# Fission yeast (Schizosaccharomyces pombe) proteome after 8 h of phosphate starvation versus before starvation (1 to 353 of 1765)

Schizosaccharomyces pombe cultures were transferred from complete medium to phosphate-free medium, and whole-cell lysates taken 8 h later were compared with lysates from the same cultures before transfer. Lack of phosphate triggers a transcriptional program that raises phosphate uptake and autophagy and represses the ribosome synthesis machinery as cells move toward quiescence.

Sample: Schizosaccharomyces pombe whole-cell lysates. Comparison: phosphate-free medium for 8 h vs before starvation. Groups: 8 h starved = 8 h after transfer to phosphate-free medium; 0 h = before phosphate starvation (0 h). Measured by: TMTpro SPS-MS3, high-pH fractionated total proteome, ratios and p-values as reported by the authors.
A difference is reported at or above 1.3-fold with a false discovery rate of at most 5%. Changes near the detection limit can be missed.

Of 3674 proteins compared, 1002 were higher and 763 lower in “8 h starved” than in “0 h”.

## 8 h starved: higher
SPAC11D3.01c (UPF0654 protein C11D3.01c) — 23-fold, q=1e-06
SPBPB2B2.06c (Uncharacterized protein PB2B2.06c) — 20-fold, q=3e-05
xan1 (Alpha-ketoglutarate-dependent xanthine dioxygenase xan1) — 16-fold, q=1e-07
urg1 (Uracil-regulated protein 1) — 15-fold, q=9e-09
SPCC1739.08c (Uncharacterized oxidoreductase C1739.08c) — 15-fold, q=6e-06
SPCPB1C11.02 (Probable amino-acid permease PB1C11.02) — 15-fold, q=2e-07
SPAPJ691.02 (Protein yippee-like PJ691.02) — 14-fold, q=2e-06
mug108 (Meiotically up-regulated gene 108 protein) — 14-fold, q=6e-07
SPAPB1A11.02 (AB hydrolase superfamily protein B1A11.02) — 14-fold, q=5e-07
SPAC2E11.17 (Uncharacterized protein UNK4.17) — 14-fold, q=3e-07
SPCPB16A4.06c (Uncharacterized protein PB16A4.06c) — 14-fold, q=2e-06
SPBC24C6.09c (Probable phosphoketolase) — 13-fold, q=7e-07
SPAC4H3.08 (Uncharacterized oxidoreductase C4H3.08) — 12-fold, q=2e-08
SPAC23H3.15c (Uncharacterized protein C23H3.15c) — 12-fold, q=4e-08
lsd90 (Protein lsd90) — 11-fold, q=9e-09
SPAC922.03 (Probable 1-aminocyclopropane-1-carboxylate deaminase) — 10-fold, q=1e-08
SPBC1683.01 (Putative inorganic phosphate transporter C1683.01) — 10-fold, q=2e-07
hsp3101 (Glutathione-independent glyoxalase hsp3101) — 10-fold, q=1e-08
SPAC4F10.17 (Uncharacterized protein C4F10.17) — 10-fold, q=0.0002
ssd2 (Succinate-semialdehyde dehydrogenase [NADP(+)] 2) — 9.8-fold, q=3e-08
SPAPB1A11.03 (FMN-dependent alpha-hydroxy acid dehydrogenase PB1A11.03) — 9.5-fold, q=1e-06
gcd1 (Glucose-6-phosphate 1-dehydrogenase gcd1) — 9.4-fold, q=1e-06
isp4 (Sexual differentiation process protein isp4) — 8.7-fold, q=9e-09
SPAC4H3.03c (Uncharacterized protein C4H3.03c) — 8.5-fold, q=8e-08
SPAC3C7.13c (Probable glucose-6-phosphate 1-dehydrogenase C7.13c) — 8.5-fold, q=2e-07
SPAC27F1.05c (Uncharacterized aminotransferase C27F1.05c) — 8.5-fold, q=1e-06
urg2 (Putative uracil phosphoribosyltransferase urg2) — 8.3-fold, q=9e-09
SPAC1F8.04c (Uncharacterized protein C1F8.04c) — 8.2-fold, q=2e-06
SPBC1289.14 (Adducin-related protein C1289.14) — 8.1-fold, q=4e-05
tms1 (Sorbitol dehydrogenase) — 7.9-fold, q=8e-07
agl1 (Alpha-glucosidase) — 7.8-fold, q=9e-05
SPAC513.02 (Probable phosphatase SPAC513.02) — 7.8-fold, q=2e-06
SPAC3G6.07 (Uncharacterized protein C3G6.07) — 7.8-fold, q=2e-08
mug147 (Meiotically up-regulated gene 147 protein) — 7.8-fold, q=9e-09
SPCC1393.12 (Uncharacterized protein C1393.12) — 7.7-fold, q=2e-07
prl65 (Putative primary metabolism protein prl65) — 7.7-fold, q=3e-06
hsp9 (Heat shock protein hsp9) — 7.7-fold, q=0.001
hsp16 (Heat shock protein 16) — 7.6-fold, q=2e-07
cao2 (Copper amine oxidase-like protein cao2) — 7.5-fold, q=5e-08
SPBPB21E7.10 (Uncharacterized protein PB21E7.10) — 7.4-fold, q=0.0004
zym1 (Metallothionein zym1) — 7.3-fold, q=1e-05
cta3 (Sodium/potassium exporting P-type ATPase cta3) — 7.3-fold, q=2e-05
SPBC1271.09 (Probable metabolite transport protein C1271.09) — 7.2-fold, q=7e-08
SPBC1683.06c (Uncharacterized protein C1683.06c) — 6.7-fold, q=7e-09
SPAC32A11.02c (Putative cell signaling protein) — 6.6-fold, q=7e-08
mmf2 (Protein mmf2, mitochondrial) — 6.5-fold, q=1e-08
SPAC13C5.04 (Putative glutamine amidotransferase-like protein C13C5.04) — 6.5-fold, q=1e-08
SPAC1F7.09c (Probable allantoicase) — 6.5-fold, q=9e-09
aif1 (Apoptosis-inducing factor 1) — 6.4-fold, q=3e-08
SPCC338.12 (Uncharacterized protein C338.12) — 6.3-fold, q=7e-07
gde1 (Glycerophosphocholine phosphodiesterase gde1) — 6.3-fold, q=3e-08
inv1 (Invertase) — 6.2-fold, q=0.0002
ish1 (Stress response protein ish1) — 6.2-fold, q=0.0001
SPCC1223.09 (Uricase) — 6.1-fold, q=4e-07
SPCC965.06 (Putative voltage-gated potassium channel subunit beta) — 6.1-fold, q=5e-08
SPAC977.17 (Uncharacterized membrane protein C977.17) — 6.1-fold, q=8e-05
SPAC22G7.11c (UPF0654 protein C22G7.11c) — 6.1-fold, q=2e-06
tam13 (Uncharacterized protein tam13) — 6-fold, q=4e-05
SPAC27D7.11c (Uncharacterized but2-like protein C27D7.11c) — 6-fold, q=9e-09
yakc (Aldo-keto reductase yakc [NADP(+)]) — 5.9-fold, q=9e-09
SPAC1399.01c (Putative purine permease C1399.01c) — 5.9-fold, q=5e-05
gpd3 (Glyceraldehyde-3-phosphate dehydrogenase 2) — 5.8-fold, q=7e-08
SPAC637.03 (Uncharacterized protein C637.03) — 5.7-fold, q=6e-06
stb3 (Protein STB3 homolog) — 5.7-fold, q=2e-06
SPAC23C11.06c (Uncharacterized protein C23C11.06c) — 5.7-fold, q=1e-07
SPBC30B4.09 (Putative uncharacterized protein C30B4.09) — 5.7-fold, q=3e-06
ste7 (Protein ste7) — 5.5-fold, q=4e-08
gld1 (Glycerol dehydrogenase 1) — 5.4-fold, q=9e-09
SPAC521.04c (Putative cation exchanger C521.04c) — 5.3-fold, q=4e-05
SPBC8E4.01c (Putative inorganic phosphate transporter C8E4.01c) — 5.3-fold, q=2e-07
rho5 (GTP-binding protein rho5) — 5.3-fold, q=9e-09
SPBC1711.11 (Sorting nexin C1711.11) — 5.2-fold, q=0.0001
SPCC191.01 (Uncharacterized protein C191.01) — 5.2-fold, q=9e-09
SPBC725.10 (Translocator protein homolog) — 5.2-fold, q=0.0003
SPAC1039.02 (Uncharacterized protein C1039.02) — 5.1-fold, q=4e-06
dao1 (D-amino-acid oxidase) — 5.1-fold, q=9e-09
mug143 (Meiotically up-regulated gene 143 protein) — 5.1-fold, q=2e-07
SPCC16A11.15c (Uncharacterized protein C16A11.15c) — 5.1-fold, q=4e-05
SPAC2F3.05c (Uncharacterized oxidoreductase C2F3.05c) — 5-fold, q=9e-09
atg13 (Autophagy protein 13) — 5-fold, q=1e-06
SPCC61.03 (ATP-dependent (S)-NAD(P)H-hydrate dehydratase) — 4.9-fold, q=1e-08
SPBC1773.06c (Zinc-type alcohol dehydrogenase-like protein C1773.06c) — 4.9-fold, q=8e-07
SPCC794.04c (Uncharacterized transporter C794.04c) — 4.9-fold, q=5e-07
mal1 (Alpha-glucosidase) — 4.9-fold, q=2e-07
SPBC1685.05 (PDZ domain-containing protein C1685.05) — 4.8-fold, q=8e-07
SPAC19G12.09 (NAD/NADP-dependent indole-3-acetaldehyde reductase) — 4.8-fold, q=1e-08
SPBC1773.03c (Uncharacterized aminotransferase C1771.03c) — 4.8-fold, q=2e-07
isp6 (Sexual differentiation process putative subtilase-type proteinase isp6) — 4.7-fold, q=9e-09
SPBC215.11c (Uncharacterized oxidoreductase C215.11c) — 4.7-fold, q=9e-09
SPBC11C11.06c (Uncharacterized protein C11C11.06c) — 4.7-fold, q=7e-08
SPAC19G12.04 (Ureidoglycolate lyase) — 4.7-fold, q=2e-08
eno102 (Enolase 1-2) — 4.6-fold, q=6e-07
SPBC725.03 (Uncharacterized protein C725.03) — 4.6-fold, q=9e-09
fmp46 (Putative redox protein fmp46, mitochondrial) — 4.6-fold, q=1e-08
mug182 (NAD(P)H-hydrate epimerase) — 4.5-fold, q=1e-08
cta1 (Catalase) — 4.5-fold, q=1e-08
SPAC22F8.05 (Putative alpha,alpha-trehalose-phosphate synthase [UDP-forming] 100 kDa subunit) — 4.4-fold, q=1e-08
SPCC569.09 (Uncharacterized protein C569.09) — 4.4-fold, q=6e-06
SPAC1399.04c (Uracil phosphoribosyltransferase 2) — 4.3-fold, q=2e-06
mug14 (Meiotically up-regulated gene 14 protein) — 4.3-fold, q=4e-05
SPAC24B11.05 (Uncharacterized protein C24B11.05) — 4.2-fold, q=9e-09
atg43 (Mitophagy receptor atg43) — 4.2-fold, q=4e-06
SPAC513.07 (Putative uncharacterized oxidoreductase C513.07) — 4.2-fold, q=3e-06
egt1 (Ergothioneine biosynthesis protein 1) — 4.2-fold, q=9e-09
dak2 (Dihydroxyacetone kinase 2) — 4.2-fold, q=0.0001
SPAC869.09 (UPF0654 protein C869.09) — 4.1-fold, q=4e-06
SPAC4D7.02c (Phosphatidylglycerol phospholipase C) — 4-fold, q=1e-07
gut2 (Glycerol-3-phosphate dehydrogenase, mitochondrial) — 4-fold, q=7e-09
bcp1 (Peroxiredoxin bcp1) — 4-fold, q=2e-08
SPAC1420.01c (Uncharacterized protein C1420.01c) — 4-fold, q=3e-06
SPBC119.03 (Probable catechol O-methyltransferase 1) — 4-fold, q=9e-09
mug190 (Meiotically up-regulated gene 190 protein) — 4-fold, q=1e-08
ATG10 (Ubiquitin-like-conjugating enzyme ATG10) — 4-fold, q=2e-05
SPAC869.06c (Uncharacterized hemerythrin-like protein C869.06c) — 3.9-fold, q=7e-05
gal7 (Galactose-1-phosphate uridylyltransferase) — 3.9-fold, q=9e-09
fbp1 (Fructose-1,6-bisphosphatase) — 3.9-fold, q=7e-07
mam1 (Mating factor M secretion protein mam1) — 3.9-fold, q=8e-06
SPAC9E9.09c (Putative aldehyde dehydrogenase-like protein C9E9.09c) — 3.8-fold, q=9e-09
cda1 (Putative polysaccharide deacetylase) — 3.8-fold, q=8e-07
srx1 (Sulfiredoxin) — 3.8-fold, q=6e-05
dhd1 (Probable D-xylose 1-dehydrogenase (NADP(+))) — 3.8-fold, q=9e-09
etr1 (Enoyl-[acyl-carrier-protein] reductase, mitochondrial) — 3.8-fold, q=3e-06
cao1 (Copper amine oxidase 1) — 3.7-fold, q=1e-07
urg3 (Protein urg3) — 3.7-fold, q=2e-07
SPBC800.14c (Uncharacterized mitochondrial membrane protein C800.14c) — 3.7-fold, q=2e-08
SPAC2E1P3.01 (Zinc-type alcohol dehydrogenase-like protein C2E1P3.01) — 3.7-fold, q=1e-07
SPAC1F7.10 (Uncharacterized protein C1F7.10) — 3.7-fold, q=2e-07
SPBC30D10.14 (Uncharacterized AIM2 family protein C30D10.14) — 3.7-fold, q=9e-09
SPCPB16A4.07 (Uncharacterized protein PB16A4.07) — 3.7-fold, q=0.0002
pho1 (Acid phosphatase) — 3.7-fold, q=0.0002
ssa1 (Probable heat shock protein ssa1) — 3.6-fold, q=7e-05
gpx1 (Glutathione peroxidase-like peroxiredoxin gpx1) — 3.6-fold, q=3e-08
exg3 (Glucan 1,3-beta-glucosidase 3) — 3.6-fold, q=9e-09
mug135 (Meiotically up-regulated gene 135 protein) — 3.6-fold, q=3e-08
mug191 (Meiotically up-regulated gene 191 protein) — 3.6-fold, q=8e-09
SPBC23G7.10c (Putative NADPH dehydrogenase C23G7.10c) — 3.4-fold, q=5e-07
pka1 (cAMP-dependent protein kinase catalytic subunit) — 3.4-fold, q=1e-08
SPBC23E6.01c (Uncharacterized RNA-binding protein C23E6.01c) — 3.4-fold, q=1e-07
SPCC736.13 (Uncharacterized oxidoreductase C736.13) — 3.4-fold, q=7e-07
SPBC725.05c (Uncharacterized pyrophosphatase/phosphodiesterase C725.05c) — 3.4-fold, q=1e-06
SPAC3G9.11c (Putative pyruvate decarboxylase C3G9.11c) — 3.4-fold, q=1e-05
SPAC4H3.04c (MEMO1 family protein C4H3.04c) — 3.3-fold, q=6e-07
SPAC27D7.09c (Uncharacterized but2-like protein C27D7.09c) — 3.3-fold, q=7e-06
SPAC9E9.15 (Uncharacterized protein C9E9.15) — 3.3-fold, q=1e-08
ams1 (Alpha-mannosidase) — 3.3-fold, q=6e-08
SPAPB24D3.03 (Putative agmatinase 3) — 3.3-fold, q=5e-07
dak1 (Dihydroxyacetone kinase 1) — 3.3-fold, q=2e-06
SPBC216.03 (UPF0659 protein C216.03) — 3.3-fold, q=2e-08
SPAC1039.06 (D-serine dehydratase) — 3.3-fold, q=1e-08
SPBC16A3.02c (Zinc-type alcohol dehydrogenase-like protein C16A3.02c) — 3.2-fold, q=9e-09
SPAC23D3.12 (Putative inorganic phosphate transporter C23D3.12) — 3.2-fold, q=2e-08
SPAC15E1.10 (Silencing boundary-establishment protein FUB1-like protein) — 3.2-fold, q=7e-07
SPAP32A8.02 (Uncharacterized oxidoreductase P32A8.02) — 3.2-fold, q=2e-08
fhn1 (Non-classical export protein 2 homolog) — 3.2-fold, q=3e-05
mug35 (Meiotically up-regulated gene 35 protein) — 3.2-fold, q=1e-08
hsp104 (Heat shock protein 104) — 3.2-fold, q=9e-09
gst3 (Glutathione S-transferase 3) — 3.1-fold, q=2e-07
osm1 (Fumarate reductase) — 3.1-fold, q=2e-08
SPCC1235.01 (Uncharacterized protein C1235.01) — 3.1-fold, q=2e-08
SPAC10F6.04 (RCC1 repeat-containing protein C10F6.04) — 3.1-fold, q=5e-05
SPAPB2B4.06 (UPF0644 protein PB2B4.06) — 3.1-fold, q=1e-06
maf1 (Repressor of RNA polymerase III transcription maf1) — 3.1-fold, q=1e-07
ntp1 (Cytosolic neutral trehalase) — 3.1-fold, q=1e-08
tum1 (Probable 3-mercaptopyruvate sulfurtransferase) — 3-fold, q=2e-07
sib2 (L-ornithine N(5)-monooxygenase) — 3-fold, q=3e-07
SPAC521.03 (NADP-dependent 3-hydroxy acid dehydrogenase) — 3-fold, q=9e-09
SPAC25G10.01 (Uncharacterized RNA-binding protein C25G10.01) — 2.9-fold, q=3e-09
SPBC428.10 (Uncharacterized protein C428.10) — 2.9-fold, q=1e-08
SPCC550.07 (Putative amidase C550.07) — 2.9-fold, q=5e-06
SPBC26H8.11c (Uncharacterized protein C26H8.11c) — 2.9-fold, q=0.0004
srk1 (Serine/threonine-protein kinase srk1) — 2.9-fold, q=9e-09
pcd1 (Putative cytidine deaminase) — 2.9-fold, q=3e-06
gti1 (Gluconate transport inducer 1) — 2.9-fold, q=9e-09
gyp7 (GTPase-activating protein gyp7) — 2.9-fold, q=9e-09
SPBC3H7.08c (Uncharacterized protein C3H7.08c) — 2.9-fold, q=6e-07
SPAC6C3.08 (Ankyrin repeat-containing protein C6C3.08) — 2.9-fold, q=1e-07
SPCC1494.01 (UPF0676 protein C1494.01) — 2.8-fold, q=3e-06

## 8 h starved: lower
vht1 (Vitamin H transporter 1) — 17-fold, q=7e-08
ptr2 (Probable peptide transporter ptr2) — 16-fold, q=7e-08
spe2 (S-adenosylmethionine decarboxylase proenzyme) — 10-fold, q=1e-08
SPCC330.07c (Uncharacterized MFS-type transporter C330.07c) — 10-fold, q=1e-06
SPCC2H8.02 (Probable metabolite transporter C2H8.02) — 7.8-fold, q=3e-06
aap1 (Amino-acid permease 1) — 7.6-fold, q=1e-08
SPCC24B10.18 (UPF0390 protein C24B10.18) — 7.1-fold, q=1e-08
SPAC1705.02 (SERF-like protein C1705.02) — 6.8-fold, q=0.01
grn1 (GTPase grn1) — 6.3-fold, q=9e-09
SPCC613.01 (Uncharacterized protein CC613.01) — 6-fold, q=0.0001
rpl3002 (Large ribosomal subunit protein eL30B) — 5.8-fold, q=1e-05
SPBC32H8.05 (UPF0642 protein C32H8.05) — 5.5-fold, q=1e-05
SPBPB2B2.09c (Probable 2-dehydropantoate 2-reductase) — 5.3-fold, q=6e-07
spe1 (Ornithine decarboxylase) — 5.1-fold, q=1e-08
hem3 (Porphobilinogen deaminase) — 5-fold, q=2e-08
cat1 (Cationic amino acid transporter 1) — 5-fold, q=9e-09
aat1 (Amino acid transporter 1) — 4.6-fold, q=2e-06
SPAC3F10.08c (Uncharacterized protein C3F10.08c) — 4.3-fold, q=3e-09
bud20 (Zinc finger protein bud20) — 4.1-fold, q=2e-07
SPCC23B6.02c (Shuttling pre-60S factor C23B6.02c) — 4.1-fold, q=6e-08
dbp2 (ATP-dependent RNA helicase dbp2) — 4.1-fold, q=1e-08
nog1 (Probable nucleolar GTP-binding protein 1) — 4.1-fold, q=7e-07
rpl3702 (Large ribosomal subunit protein eL37B) — 4-fold, q=0.001
SPBC56F2.08c (Pumilio domain-containing protein C56F2.08c) — 4-fold, q=2e-07
ubi1 (Ubiquitin-ribosomal protein eL40A fusion protein) — 3.9-fold, q=0.0002
rpl39 (Large ribosomal subunit protein eL39) — 3.9-fold, q=0.01
sda1 (Protein sda1) — 3.9-fold, q=7e-09
nog2 (Nucleolar GTP-binding protein 2) — 3.9-fold, q=9e-09
SPCC1827.05c (Uncharacterized RNA-binding protein C1827.05c) — 3.7-fold, q=6e-06
rrp36 (rRNA biogenesis protein rrp36) — 3.7-fold, q=6e-07
rlp7 (Large ribosomal subunit protein uL30A) — 3.7-fold, q=2e-05
plb2 (Probable lysophospholipase 2) — 3.7-fold, q=0.0006
leu1 (3-isopropylmalate dehydrogenase) — 3.6-fold, q=9e-09
nsa2 (Ribosome biogenesis protein nsa2) — 3.6-fold, q=9e-09
rpl1603 (Large ribosomal subunit protein uL13C) — 3.6-fold, q=1e-05
rbp28 (Pre-rRNA-processing protein pno1) — 3.6-fold, q=2e-06
pex5 (Peroxisomal targeting signal receptor) — 3.5-fold, q=9e-09
rpl702 (Large ribosomal subunit protein uL30B) — 3.5-fold, q=9e-09
rpl1001 (Large ribosomal subunit protein uL16A) — 3.4-fold, q=1e-07
hrk1 (Serine/threonine-protein kinase haspin homolog hrk1) — 3.4-fold, q=0.0004
rps2502 (Small ribosomal subunit protein eS25A) — 3.4-fold, q=0.0008
SPBC365.04c (Uncharacterized RNA-binding protein C365.04c) — 3.4-fold, q=1e-08
rpl902 (Large ribosomal subunit protein uL6B) — 3.2-fold, q=3e-08
rps902 (Small ribosomal subunit protein uS4B) — 3.1-fold, q=9e-06
rpl1902 (Large ribosomal subunit protein eL19B) — 3.1-fold, q=1e-05
rpl3202 (Large ribosomal subunit protein eL32A) — 3.1-fold, q=6e-06
nop16 (Nucleolar protein 16) — 3-fold, q=9e-09
ker1 (DNA-directed RNA polymerase I subunit rpa14) — 3-fold, q=1e-05
dbp9 (ATP-dependent RNA helicase dbp9) — 3-fold, q=1e-08
rpl3602 (Large ribosomal subunit protein eL36B) — 3-fold, q=0.0002
spb1 (AdoMet-dependent rRNA methyltransferase spb1) — 3-fold, q=2e-08
rps3002 (Small ribosomal subunit protein eS30B) — 3-fold, q=6e-08
SPAC683.02c (Uncharacterized protein C683.02c) — 2.9-fold, q=1e-08
rio1 (Serine/threonine-protein kinase rio1) — 2.9-fold, q=7e-07
gly1 (Probable low-specificity L-threonine aldolase) — 2.9-fold, q=1e-10
rpl101 (Large ribosomal subunit protein uL1B) — 2.9-fold, q=6e-06
rps2402 (Small ribosomal subunit protein eS24B) — 2.9-fold, q=1e-08
rpl2702 (Large ribosomal subunit protein eL27B) — 2.9-fold, q=6e-06
rps1501 (Small ribosomal subunit protein uS19A) — 2.9-fold, q=1e-05
rpl3001 (Large ribosomal subunit protein eL30A) — 2.9-fold, q=5e-07
rps1902 (Small ribosomal subunit protein eS19B) — 2.8-fold, q=2e-08
rps1602 (Small ribosomal subunit protein uS9B) — 2.8-fold, q=1e-05
rpl1701 (Large ribosomal subunit protein uL22A) — 2.8-fold, q=1e-08
rpl2801 (Large ribosomal subunit protein uL15B) — 2.8-fold, q=2e-05
rps1002 (Small ribosomal subunit protein eS10B) — 2.8-fold, q=4e-05
rps601 (Small ribosomal subunit protein eS6A) — 2.8-fold, q=2e-05
rps101 (Small ribosomal subunit protein eS1A) — 2.8-fold, q=3e-05
nop12 (Nucleolar protein 12) — 2.8-fold, q=2e-07
rpl8 (Large ribosomal subunit protein eL8) — 2.8-fold, q=4e-08
rrp12 (Putative ribosomal RNA-processing protein 12) — 2.8-fold, q=2e-06
sou1 (Sorbose reductase sou1) — 2.8-fold, q=9e-05
rpl2102 (Large ribosomal subunit protein eL21B) — 2.8-fold, q=2e-06
rpl1201 (Large ribosomal subunit protein uL11A) — 2.8-fold, q=5e-07
rps802 (Small ribosomal subunit protein eS8B) — 2.8-fold, q=2e-06
pfh1 (ATP-dependent DNA helicase pfh1) — 2.8-fold, q=2e-08
rpl302 (Large ribosomal subunit protein uL3B) — 2.8-fold, q=0.0001
rpl2802 (Large ribosomal subunit protein uL15A) — 2.7-fold, q=5e-06
aro4 (Phospho-2-dehydro-3-deoxyheptonate aldolase, tyrosine-inhibited) — 2.7-fold, q=3e-07
rpl2502 (Large ribosomal subunit protein uL23B) — 2.7-fold, q=5e-05
rps2601 (Small ribosomal subunit protein eS26A) — 2.7-fold, q=0.003
rpl402 (Large ribosomal subunit protein uL4A) — 2.7-fold, q=8e-07
rpl3201 (Large ribosomal subunit protein eL32B) — 2.7-fold, q=4e-06
rpl1801 (Large ribosomal subunit protein eL18A) — 2.7-fold, q=0.0001
SPBC29A3.16 (Ribosome biogenesis regulatory protein homolog) — 2.7-fold, q=2e-06
rpl26 (Large ribosomal subunit protein uL24) — 2.7-fold, q=4e-08
rrp14c (Ribosomal RNA-processing protein 14-C) — 2.7-fold, q=2e-06
fkbp39 (FK506-binding protein 39 kDa) — 2.7-fold, q=1e-08
rpl401 (Large ribosomal subunit protein uL4B) — 2.7-fold, q=5e-06
rpl31 (Large ribosomal subunit protein eL31) — 2.6-fold, q=3e-07
rps13 (Small ribosomal subunit protein uS15) — 2.6-fold, q=9e-09
rpl102 (Large ribosomal subunit protein uL1A) — 2.6-fold, q=0.0004
SPBP4H10.14c (Uncharacterized protein P4H10.14c) — 2.6-fold, q=7e-06
rrp16 (Ribosome biogenesis protein NOP53) — 2.6-fold, q=2e-08
aru1 (Arginase) — 2.6-fold, q=4e-05
SPAC8F11.04 (Putative ribosome biogenesis protein C8F11.04) — 2.6-fold, q=9e-09
rio2 (Serine/threonine-protein kinase rio2) — 2.6-fold, q=2e-07
rps23 (Small ribosomal subunit protein uS12A) — 2.6-fold, q=0.001
rpl1802 (Large ribosomal subunit protein eL18B) — 2.6-fold, q=0.0008
rpl3401 (Large ribosomal subunit protein eL34A) — 2.6-fold, q=1e-05
rps2801 (Small ribosomal subunit protein eS28A) — 2.6-fold, q=0.01
rps29 (Small ribosomal subunit protein uS14) — 2.6-fold, q=6e-08
tsr1 (Ribosome biogenesis protein tsr1) — 2.6-fold, q=7e-07
yox1 (MBF complex negative regulatory component yox1) — 2.5-fold, q=6e-05
rpl1601 (Large ribosomal subunit protein uL13B) — 2.5-fold, q=0.002
rps102 (Small ribosomal subunit protein eS1B) — 2.5-fold, q=1e-07
rpl3801 (Large ribosomal subunit protein eL38A) — 2.5-fold, q=7e-07
bud23 (18S rRNA (guanine-N(7))-methyltransferase bud23) — 2.5-fold, q=2e-06
rpl2001 (Large ribosomal subunit protein eL20A) — 2.5-fold, q=7e-07
rpl2701 (Large ribosomal subunit protein eL27A) — 2.5-fold, q=1e-06
rps5 (Small ribosomal subunit protein uS7A) — 2.5-fold, q=2e-05
rps2201 (Small ribosomal subunit protein uS8A) — 2.5-fold, q=2e-08
rpl4301 (Large ribosomal subunit protein eL43A) — 2.5-fold, q=2e-06
efg1 (rRNA-processing protein efg1) — 2.5-fold, q=9e-06
rpl14 (Large ribosomal subunit protein eL14) — 2.5-fold, q=2e-07
lsg1 (Large subunit GTPase 1) — 2.5-fold, q=5e-08
SPBC4F6.11c (Asparagine synthetase domain-containing protein C4F6.11c) — 2.5-fold, q=0.0001
rps1701 (Small ribosomal subunit protein eS17A) — 2.5-fold, q=1e-07
met6 (Homoserine O-acetyltransferase) — 2.5-fold, q=2e-06
rpl13 (Large ribosomal subunit protein eL13) — 2.5-fold, q=3e-07
mep33 (mRNA export protein 33) — 2.5-fold, q=1e-07
rps1802 (Small ribosomal subunit protein uS13B) — 2.5-fold, q=9e-09
rps001 (Small ribosomal subunit protein uS2A) — 2.5-fold, q=9e-09
rps2602 (Small ribosomal subunit protein eS26B) — 2.5-fold, q=0.006
rpl22 (Large ribosomal subunit protein eL22) — 2.5-fold, q=1e-06
rps3 (Small ribosomal subunit protein uS3) — 2.5-fold, q=9e-09
rpl29 (Large ribosomal subunit protein eL29) — 2.4-fold, q=6e-05
rpl1702 (Large ribosomal subunit protein uL22B) — 2.4-fold, q=9e-09
SPBC17D1.05 (Uncharacterized protein C17D1.05) — 2.4-fold, q=0.0003
rrp15 (Ribosomal RNA-processing protein 15) — 2.4-fold, q=8e-07
ebp2 (Probable rRNA-processing protein ebp2) — 2.4-fold, q=0.0001
rpl901 (Large ribosomal subunit protein uL6A) — 2.4-fold, q=5e-07
rps901 (Small ribosomal subunit protein uS4A) — 2.4-fold, q=2e-06
rps21 (Small ribosomal subunit protein eS21) — 2.4-fold, q=2e-07
pgt1 (Glutathione transporter 1) — 2.4-fold, q=1e-05
SPAC4F8.04 (Brix domain-containing protein C4F8.04) — 2.4-fold, q=5e-05
rpl501 (Large ribosomal subunit protein uL18A) — 2.4-fold, q=9e-09
rpl15 (Large ribosomal subunit protein eL15A) — 2.4-fold, q=0.006
rps1901 (Small ribosomal subunit protein eS19A) — 2.4-fold, q=9e-09
rpl701 (Large ribosomal subunit protein uL30C) — 2.4-fold, q=4e-07
rpl2101 (Large ribosomal subunit protein eL21A) — 2.4-fold, q=0.0001
fft1 (ATP-dependent helicase fft1) — 2.4-fold, q=0.01
rpl4302 (Large ribosomal subunit protein eL43B) — 2.4-fold, q=2e-05
SPCC16C4.02c (Uncharacterized protein C16C4.02c) — 2.4-fold, q=0.002
rps402 (Small ribosomal subunit protein eS4B) — 2.4-fold, q=2e-08
rpp103 (Large ribosomal subunit protein P1C) — 2.4-fold, q=0.0001
rpl6 (Large ribosomal subunit protein eL6) — 2.4-fold, q=2e-07
rpp0 (Large ribosomal subunit protein uL10) — 2.4-fold, q=0.007
rps1702 (Small ribosomal subunit protein eS17B) — 2.4-fold, q=2e-07
rps1001 (Small ribosomal subunit protein eS10A) — 2.4-fold, q=4e-06
rmi1 (RecQ-mediated genome instability protein 1) — 2.4-fold, q=7e-07
rpl803 (Large ribosomal subunit protein uL2C) — 2.4-fold, q=9e-07
rps502 (Small ribosomal subunit protein uS7B) — 2.4-fold, q=1e-06
spb4 (ATP-dependent rRNA helicase spb4) — 2.4-fold, q=2e-06
mug64 (Meiotically up-regulated gene 64 protein) — 2.3-fold, q=1e-06
rps1402 (Small ribosomal subunit protein uS11B) — 2.3-fold, q=2e-08
ppp1 (Pescadillo homolog) — 2.3-fold, q=6e-07
SPBP8B7.15c (Uncharacterized RING finger protein P8B7.15c) — 2.3-fold, q=1e-08
rpl1602 (Large ribosomal subunit protein uL13A) — 2.3-fold, q=0.0004
kri1 (Protein kri1) — 2.3-fold, q=9e-09
rps1102 (Small ribosomal subunit protein uS17B) — 2.3-fold, q=9e-09
sen1 (Helicase sen1) — 2.3-fold, q=9e-09
rpl2402 (Large ribosomal subunit protein eL24B) — 2.3-fold, q=1e-05
rpl2302 (Large ribosomal subunit protein uL14B) — 2.3-fold, q=7e-05
rpl2501 (Large ribosomal subunit protein uL23A) — 2.3-fold, q=1e-08
SPAC977.12 (Probable L-asparaginase 2) — 2.3-fold, q=7e-07
lia1 (Deoxyhypusine hydroxylase) — 2.3-fold, q=9e-09
rpl1101 (Large ribosomal subunit protein uL5A) — 2.3-fold, q=1e-08
SPCP1E11.10 (Ankyrin repeat-containing protein P1E11.10) — 2.3-fold, q=2e-05
rpl35a (Large ribosomal subunit protein eL33B) — 2.3-fold, q=0.0002
dbp3 (ATP-dependent RNA helicase dbp3) — 2.3-fold, q=3e-05
mis3 (KRR1 small subunit processome component homolog) — 2.3-fold, q=6e-07
rpa2 (Probable DNA-directed RNA polymerase I subunit RPA2) — 2.3-fold, q=8e-07
rps2 (Small ribosomal subunit protein uS5) — 2.3-fold, q=2e-07
apt1 (Adenine phosphoribosyltransferase) — 2.3-fold, q=1e-07
nob1 (20S-pre-rRNA D-site endonuclease nob1) — 2.3-fold, q=1e-08
rps801 (Small ribosomal subunit protein eS8A) — 2.2-fold, q=1e-05

Nutrient importers were among the strongest decreases, including the peptide transporter ptr2, the biotin transporter vht1 and several amino acid permeases (aap1, cat1, aat1). Ribosomal proteins and 60S assembly factors also continued to decline. On the rising side, the putative phosphate transporter SPBC1683.01 increased about tenfold, alongside many uncharacterized proteins and NADPH-producing glucose-6-phosphate dehydrogenases.